== MRI1 – Methylthioribose-1-phosphate isomerase in Macaca fascicularis ==

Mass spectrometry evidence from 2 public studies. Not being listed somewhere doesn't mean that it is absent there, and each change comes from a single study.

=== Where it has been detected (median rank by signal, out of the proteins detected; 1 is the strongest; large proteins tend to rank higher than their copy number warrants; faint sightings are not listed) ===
liver  rank 1300 of 4300 (1 study)
spinal cord  rank 2300 of 5200 (1 study)
cerebral cortex  rank 3100 of 5300 (1 study)